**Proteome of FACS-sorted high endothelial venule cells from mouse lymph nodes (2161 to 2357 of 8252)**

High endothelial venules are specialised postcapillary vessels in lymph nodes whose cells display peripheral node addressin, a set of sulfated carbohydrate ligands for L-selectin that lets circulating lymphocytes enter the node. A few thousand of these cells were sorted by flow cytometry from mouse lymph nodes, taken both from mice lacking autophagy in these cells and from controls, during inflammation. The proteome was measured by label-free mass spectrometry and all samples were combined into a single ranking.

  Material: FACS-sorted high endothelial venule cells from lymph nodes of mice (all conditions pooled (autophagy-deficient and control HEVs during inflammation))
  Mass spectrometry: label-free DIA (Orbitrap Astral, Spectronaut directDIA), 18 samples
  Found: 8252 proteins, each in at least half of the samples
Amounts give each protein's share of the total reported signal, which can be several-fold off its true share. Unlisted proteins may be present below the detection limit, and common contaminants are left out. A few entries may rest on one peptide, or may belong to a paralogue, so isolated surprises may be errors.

| rank | gene name | description | amount (ppm) |
| --- | --- | --- | --- |
| 2161 | Map1s | Microtubule-associated protein 1S | 37 |
| 2162 | Oas1a | 2'-5'-oligoadenylate synthase 1A | 37 |
| 2163 | Tspo | Translocator protein | 37 |
| 2164 | Gbp6 | Guanylate-binding protein 6 | 37 |
| 2165 | Mtx1 | Metaxin-1 | 37 |
| 2166 | Exoc5 | Exocyst complex component 5 | 37 |
| 2167 | Iars1 | Isoleucine--tRNA ligase, cytoplasmic | 37 |
| 2168 | Arpin | Arpin | 37 |
| 2169 | Mmrn2 | Multimerin-2 | 37 |
| 2170 | Paxbp1 | PAX3- and PAX7-binding protein 1 | 37 |
| 2171 | Myadm | Myeloid-associated differentiation marker | 37 |
| 2172 | Csnk1a1 | Casein kinase I isoform alpha | 37 |
| 2173 | Pnpla6 | Patatin-like phospholipase domain-containing protein 6 | 37 |
| 2174 | Mbd2 | Methyl-CpG-binding domain protein 2 | 37 |
| 2175 | Gtpbp4 | GTP-binding protein 4 | 37 |
| 2176 | Nagk | N-acetyl-D-glucosamine kinase | 37 |
| 2177 | Q9D937 | Uncharacterized protein C11orf98 homolog | 37 |
| 2178 | Plgrkt | Plasminogen receptor (KT) | 37 |
| 2179 | Ubqln1 | Ubiquilin-1 | 37 |
| 2180 | Slc25a10 | Mitochondrial dicarboxylate carrier | 36 |
| 2181 | Pccb | Propionyl-CoA carboxylase beta chain, mitochondrial | 36 |
| 2182 | Ykt6 | Synaptobrevin homolog YKT6 | 36 |
| 2183 | Exoc1 | Exocyst complex component 1 | 36 |
| 2184 | Jcad | Junctional cadherin 5-associated protein | 36 |
| 2185 | Tuba4a | Tubulin alpha-4A chain | 36 |
| 2186 | Opa1 | Dynamin-like GTPase OPA1, mitochondrial | 36 |
| 2187 | Cpsf1 | Cleavage and polyadenylation specificity factor subunit 1 | 36 |
| 2188 | Fkbp11 | Peptidyl-prolyl cis-trans isomerase FKBP11 | 36 |
| 2189 | H2-M3 | Histocompatibility 2, M region locus 3 | 36 |
| 2190 | Yipf4 | Protein YIPF4 | 36 |
| 2191 | Lpcat1 | Lysophosphatidylcholine acyltransferase 1 | 36 |
| 2192 | Gm2a | Ganglioside GM2 activator | 36 |
| 2193 | Idh3g | Isocitrate dehydrogenase [NAD] subunit gamma 1, mitochondrial | 36 |
| 2194 | Sqstm1 | Sequestosome-1 | 36 |
| 2195 | Cherp | Calcium homeostasis endoplasmic reticulum protein | 36 |
| 2196 | Plxnd1 | Plexin-D1 | 36 |
| 2197 | Pitrm1 | Presequence protease, mitochondrial | 36 |
| 2198 | Lmbrd1 | Lysosomal cobalamin transport escort protein LMBD1 | 36 |
| 2199 | Smarca2 | SWI/SNF-related matrix-associated actin-dependent regulator of chromatin subfamily A member 2 | 36 |
| 2200 | Ddx50 | ATP-dependent RNA helicase DDX50 | 36 |
| 2201 | Nfkb2 | Nuclear factor NF-kappa-B p100 subunit | 36 |
| 2202 | Mtch1 | Mitochondrial carrier homolog 1 | 36 |
| 2203 | Tubgcp6 | Gamma-tubulin complex component 6 | 36 |
| 2204 | Kdm1a | Lysine-specific histone demethylase 1A | 36 |
| 2205 | Sec24b | Sec24 related gene family, member B (S. cerevisiae) | 36 |
| 2206 | Fli1 | Friend leukemia integration 1 transcription factor | 36 |
| 2207 | Srp9 | Signal recognition particle 9 kDa protein | 36 |
| 2208 | Mrpl15 | Large ribosomal subunit protein uL15m | 36 |
| 2209 | Npepl1 | Probable aminopeptidase NPEPL1 | 36 |
| 2210 | Gna13 | Guanine nucleotide-binding protein subunit alpha-13 | 36 |
| 2211 | Dpm3 | Dolichol-phosphate mannosyltransferase subunit 3 | 36 |
| 2212 | Wbp11 | WW domain-binding protein 11 | 36 |
| 2213 | Czib | CXXC motif containing zinc binding protein | 35 |
| 2214 | Scly | Selenocysteine lyase | 35 |
| 2215 | Slc27a3 | Long-chain fatty acid transport protein 3 | 35 |
| 2216 | Prpf3 | U4/U6 small nuclear ribonucleoprotein Prp3 | 35 |
| 2217 | Tmx4 | Thioredoxin-related transmembrane protein 4 | 35 |
| 2218 | Tor1b | Torsin-1B | 35 |
| 2219 | Bcl7c | B-cell CLL/lymphoma 7 protein family member C | 35 |
| 2220 | Sart3 | Spliceosome associated factor 3, U4/U6 recycling protein | 35 |
| 2221 | Supt5h | Transcription elongation factor SPT5 | 35 |
| 2222 | Lipa | Lysosomal acid lipase/cholesteryl ester hydrolase | 35 |
| 2223 | Coro7 | Coronin-7 | 35 |
| 2224 | Arpp19 | cAMP-regulated phosphoprotein 19 | 35 |
| 2225 | Gcn1 | Stalled ribosome sensor GCN1 | 35 |
| 2226 | Fgb | Fibrinogen beta chain | 35 |
| 2227 | S100a8 | Protein S100-A8 | 35 |
| 2228 | Impdh1 | Inosine-5'-monophosphate dehydrogenase 1 | 35 |
| 2229 | Pcyox1l | Prenylcysteine oxidase 1-like | 35 |
| 2230 | Selenop | Selenoprotein P | 35 |
| 2231 | Ptpn11 | Tyrosine-protein phosphatase non-receptor type 11 | 35 |
| 2232 | Slc35b1 | Solute carrier family 35 member B1 | 35 |
| 2233 | Ermp1 | Endoplasmic reticulum metallopeptidase 1 | 35 |
| 2234 | Tln2 | Talin-2 | 35 |
| 2235 | Tspan15 | Tetraspanin-15 | 35 |
| 2236 | Apeh | Acylamino-acid-releasing enzyme | 35 |
| 2237 | Strn | Striatin | 35 |
| 2238 | Wdr37 | WD repeat-containing protein 37 | 35 |
| 2239 | Cyp20a1 | Cytochrome P450 20A1 | 35 |
| 2240 | Usp14 | Ubiquitin carboxyl-terminal hydrolase 14 | 35 |
| 2241 | Pelp1 | Proline-, glutamic acid- and leucine-rich protein 1 | 35 |
| 2242 | Mat2b | Methionine adenosyltransferase 2 subunit beta | 35 |
| 2243 | Fam114a2 | Protein FAM114A2 | 35 |
| 2244 | Cwc15 | Spliceosome-associated protein CWC15 homolog | 35 |
| 2245 | Sf3b5 | Splicing factor 3B subunit 5 | 35 |
| 2246 | Trim47 | E3 ubiquitin-protein ligase TRIM47 | 35 |
| 2247 | Dgke | Diacylglycerol kinase epsilon | 35 |
| 2248 | Fip1l1 | Pre-mRNA 3'-end-processing factor FIP1 | 35 |
| 2249 | Slc12a2 | Solute carrier family 12 member 2 | 35 |
| 2250 | Faf2 | FAS-associated factor 2 | 35 |
| 2251 | Ctsl | Procathepsin L | 35 |
| 2252 | Srpra | Signal recognition particle receptor subunit alpha | 35 |
| 2253 | Selp | P-selectin | 35 |
| 2254 | Mpc2 | Mitochondrial pyruvate carrier 2 | 35 |
| 2255 | Parp3 | Protein mono-ADP-ribosyltransferase PARP3 | 35 |
| 2256 | Tinagl1 | Tubulointerstitial nephritis antigen-like | 35 |
| 2257 | Sltm | SAFB-like transcription modulator | 34 |
| 2258 | Dhrs7b | Dehydrogenase/reductase SDR family member 7B | 34 |
| 2259 | Apip | Methylthioribulose-1-phosphate dehydratase | 34 |
| 2260 | Nenf | Neudesin | 34 |
| 2261 | Mob1b | MOB kinase activator 1B | 34 |
| 2262 | Rbm10 | RNA-binding protein 10 | 34 |
| 2263 | Pdlim7 | PDZ and LIM domain protein 7 | 34 |
| 2264 | Postn | Periostin | 34 |
| 2265 | Il16 | Pro-interleukin-16 | 34 |
| 2266 | Smarcd2 | SWI/SNF-related matrix-associated actin-dependent regulator of chromatin subfamily D member 2 | 34 |
| 2267 | Col6a2 | Collagen alpha-2(VI) chain | 34 |
| 2268 | Huwe1 | E3 ubiquitin-protein ligase HUWE1 | 34 |
| 2269 | Cbr3 | Carbonyl reductase [NADPH] 3 | 34 |
| 2270 | Mrtfb | Myocardin-related transcription factor B | 34 |
| 2271 | Serpina3m | Serine protease inhibitor A3M | 34 |
| 2272 | Dnm3 | Dynamin-3 | 34 |
| 2273 | Srgap2 | SLIT-ROBO Rho GTPase-activating protein 2 | 34 |
| 2274 | Cpd | Carboxypeptidase D | 34 |
| 2275 | Sympk | Symplekin | 34 |
| 2276 | Txn2 | Thioredoxin, mitochondrial | 34 |
| 2277 | Trappc8 | Trafficking protein particle complex 8 | 34 |
| 2278 | Prp4k | Serine/threonine-protein kinase PRP4 homolog | 34 |
| 2279 | Ckm | Creatine kinase M-type | 34 |
| 2280 | Mtnd5 | NADH-ubiquinone oxidoreductase chain 5 | 34 |
| 2281 | Kif21a | Kinesin-like protein KIF21A | 34 |
| 2282 | Plbd1 | Phospholipase B-like 1 | 34 |
| 2283 | Ndufaf2 | NADH dehydrogenase [ubiquinone] 1 alpha subcomplex assembly factor 2 | 34 |
| 2284 | Mia2 | Melanoma inhibitory activity protein 2 | 34 |
| 2285 | Nup98 | Nuclear pore complex protein Nup98-Nup96 | 34 |
| 2286 | Fam98b | Protein FAM98B | 34 |
| 2287 | Slc43a3 | Equilibrative nucleobase transporter 1 | 34 |
| 2288 | Bpnt1 | 3'(2'),5'-bisphosphate nucleotidase 1 | 34 |
| 2289 | Ctps2 | CTP synthase 2 | 34 |
| 2290 | Plscr3 | Phospholipid scramblase 3 | 34 |
| 2291 | Apoo | MICOS complex subunit Mic26 | 34 |
| 2292 | Pld3 | 5'-3' exonuclease PLD3 | 34 |
| 2293 | Rbm17 | Splicing factor 45 | 34 |
| 2294 | Gosr2 | Golgi SNAP receptor complex member 2 | 34 |
| 2295 | Hdhd2 | Haloacid dehalogenase-like hydrolase domain-containing protein 2 | 34 |
| 2296 | Cdk11b | Cyclin-dependent kinase 11B | 34 |
| 2297 | Gart | Trifunctional purine biosynthetic protein adenosine-3 | 34 |
| 2298 | Btf3l4 | Transcription factor BTF3 homolog 4 | 33 |
| 2299 | Dctn6 | Dynactin subunit 6 | 33 |
| 2300 | Col4a1 | Collagen alpha-1(IV) chain | 33 |
| 2301 | Thoc3 | THO complex subunit 3 | 33 |
| 2302 | Gmpr2 | GMP reductase 2 | 33 |
| 2303 | Adam15 | Disintegrin and metalloproteinase domain-containing protein 15 | 33 |
| 2304 | Ahcyl1 | S-adenosylhomocysteine hydrolase-like protein 1 | 33 |
| 2305 | Mtnd4 | NADH-ubiquinone oxidoreductase chain 4 | 33 |
| 2306 | Plcb1 | 1-phosphatidylinositol 4,5-bisphosphate phosphodiesterase beta-1 | 33 |
| 2307 | Glrx | Glutaredoxin-1 | 33 |
| 2308 | Micos10 | MICOS complex subunit Mic10 | 33 |
| 2309 | Ddx19a | ATP-dependent RNA helicase DDX19A | 33 |
| 2310 | Exoc8 | Exocyst complex component 8 | 33 |
| 2311 | Prrc1 | Protein PRRC1 | 33 |
| 2312 | Exosc4 | Exosome complex component RRP41 | 33 |
| 2313 | Pdap1 | 28 kDa heat- and acid-stable phosphoprotein | 33 |
| 2314 | Cd9 | CD9 antigen | 33 |
| 2315 | Babam2 | BRISC and BRCA1-A complex member 2 | 33 |
| 2316 | Rab27a | Ras-related protein Rab-27A | 33 |
| 2317 | Cpsf7 | Cleavage and polyadenylation specificity factor subunit 7 | 33 |
| 2318 | Igkv8-27 | Immunoglobulin kappa chain variable 8-27 | 33 |
| 2319 | Pdhx | Pyruvate dehydrogenase protein X component, mitochondrial | 33 |
| 2320 | Cpsf2 | Cleavage and polyadenylation specificity factor subunit 2 | 33 |
| 2321 | F2 | Prothrombin | 33 |
| 2322 | Ogfr | Opioid growth factor receptor | 33 |
| 2323 | Brd4 | Bromodomain-containing protein 4 | 33 |
| 2324 | Rabif | Guanine nucleotide exchange factor MSS4 | 33 |
| 2325 | Uchl5 | Ubiquitin carboxyl-terminal hydrolase isozyme L5 | 33 |
| 2326 | Hsd17b8 | (3R)-3-hydroxyacyl-CoA dehydrogenase | 33 |
| 2327 | Pfdn5 | Prefoldin subunit 5 | 33 |
| 2328 | Creb1 | Cyclic AMP-responsive element-binding protein 1 | 33 |
| 2329 | Iws1 | Protein IWS1 homolog | 33 |
| 2330 | Cdc42ep1 | Cdc42 effector protein 1 | 33 |
| 2331 | Osbpl8 | Oxysterol-binding protein-related protein 8 | 33 |
| 2332 | Lzic | Protein LZIC | 33 |
| 2333 | Gabpa | GA-binding protein alpha chain | 33 |
| 2334 | App | Amyloid-beta precursor protein | 33 |
| 2335 | Mxra7 | Matrix-remodeling-associated protein 7 | 33 |
| 2336 | Ptprc | Receptor-type tyrosine-protein phosphatase C | 33 |
| 2337 | Csde1 | Cold shock domain-containing protein E1 | 33 |
| 2338 | Arfip1 | Arfaptin-1 | 33 |
| 2339 | Afg3l2 | Mitochondrial inner membrane m-AAA protease component AFG3L2 | 33 |
| 2340 | Isca2 | Iron-sulfur cluster assembly 2 homolog, mitochondrial | 33 |
| 2341 | Ckap5 | Cytoskeleton-associated protein 5 | 33 |
| 2342 | Mpp2 | MAGUK p55 subfamily member 2 | 33 |
| 2343 | Synpo | Synaptopodin | 33 |
| 2344 | Cops7a | COP9 signalosome complex subunit 7a | 33 |
| 2345 | Osbp | Oxysterol-binding protein 1 | 33 |
| 2346 | Tmt1a | Methyltransferase like 7A1 | 32 |
| 2347 | Pnkp | Bifunctional polynucleotide phosphatase/kinase | 32 |
| 2348 | Eml1 | Echinoderm microtubule-associated protein-like 1 | 32 |
| 2349 | Acsl4 | Long-chain-fatty-acid--CoA ligase 4 | 32 |
| 2350 | Sin3a | Paired amphipathic helix protein Sin3a | 32 |
| 2351 | Ptpn1 | Tyrosine-protein phosphatase non-receptor type 1 | 32 |
| 2352 | Mgat2 | Alpha-1,6-mannosyl-glycoprotein 2-beta-N-acetylglucosaminyltransferase | 32 |
| 2353 | Tsc22d1 | TSC22 domain family protein 1 | 32 |
| 2354 | Cdk5rap3 | CDK5 regulatory subunit-associated protein 3 | 32 |
| 2355 | Acat2 | Acetyl-CoA acetyltransferase, cytosolic | 32 |
| 2356 | Rpl37 | Large ribosomal subunit protein eL37 | 32 |
| 2357 | Iscu | Iron-sulfur cluster assembly enzyme ISCU | 32 |